## Presequence protease 2, chloroplastic/mitochondrial (PREP2), Arabidopsis thaliana [Q8VY06]

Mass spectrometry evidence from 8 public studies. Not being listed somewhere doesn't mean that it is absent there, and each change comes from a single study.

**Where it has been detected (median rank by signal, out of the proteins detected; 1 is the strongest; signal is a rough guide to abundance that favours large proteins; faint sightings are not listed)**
* shoot: #2300 of 5000 (2 studies, 2100 to 2400)
* root: #2700 of 5500 (2 studies, 2500 to 2900)
* seed: #4600 of 7800 (1 study)
* whole plant: #4800 of 7700 (2 studies, 3300 to 6200)

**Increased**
* 24 h white light vs 0 h (etiolated) — whole seedlings of Arabidopsis thaliana Col-0 grown 3 days in the dark — 1.8x (n=3)
* 72 h white light vs 0 h (etiolated) — whole seedlings of Arabidopsis thaliana Col-0 grown 3 days in the dark — 1.7x (n=3)
* 96 h white light vs 0 h (etiolated) — whole seedlings of Arabidopsis thaliana Col-0 grown 3 days in the dark — 2x (n=3)

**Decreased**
* pNHP2 line vs wild type — leaves of 28-day-old Arabidopsis thaliana plants — 1.6x (n=3)
* nitrogen starvation vs control with nitrogen, in atg5 knockout — Arabidopsis thaliana plants — 1.9x (n=4)
* nitrogen starvation vs control with nitrogen, in atg8 nine-gene mutant — Arabidopsis thaliana plants — 1.8x (n=4)